**GPS1 (G protein pathway suppressor 1), Gallus gallus**

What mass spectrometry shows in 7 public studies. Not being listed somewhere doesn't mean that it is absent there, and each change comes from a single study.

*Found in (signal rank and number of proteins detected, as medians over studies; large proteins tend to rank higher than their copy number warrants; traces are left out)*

* midbrain; no. 950 of 5800 (1 study)
* chondrogenic micromass culture; no. 1000 of 5900 (1 study)
* DT40 cells; no. 1100 of 5100 (2 studies, 1000 to 1200)
* brain; no. 1200 of 6300 (1 study)
* liver; no. 2300 of 5300 (1 study)
* bursa of Fabricius (Gallus gallus with Reticuloendotheliosis virus); no. 3100 of 5600 (1 study)

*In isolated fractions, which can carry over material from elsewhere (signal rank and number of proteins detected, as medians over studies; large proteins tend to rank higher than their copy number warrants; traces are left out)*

* DT40 cells, chromatin; no. 1300 of 5700 (1 study)